TG 17:0_18:2_22:6

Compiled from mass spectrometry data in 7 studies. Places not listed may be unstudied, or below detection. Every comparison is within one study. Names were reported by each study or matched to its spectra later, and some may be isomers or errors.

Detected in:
  skeletal muscle (Danio rerio); 1 study
  whole body (Haemonchus contortus); 1 study
  adrenal gland (Mus musculus); 1 study
  small intestine (Mus musculus); 1 study
  testis (Mus musculus); 1 study
  retina (Mus musculus); 1 study
  liver (Mus musculus); 1 study
  blood plasma (Rattus norvegicus); 1 study

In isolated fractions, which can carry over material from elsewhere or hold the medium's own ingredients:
  heart, mitochondria (Mus musculus); 1 study

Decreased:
  blood plasma of rats fed a high-fat diet; after meal vs before meal, high-fat diet: 1.6x (n=10)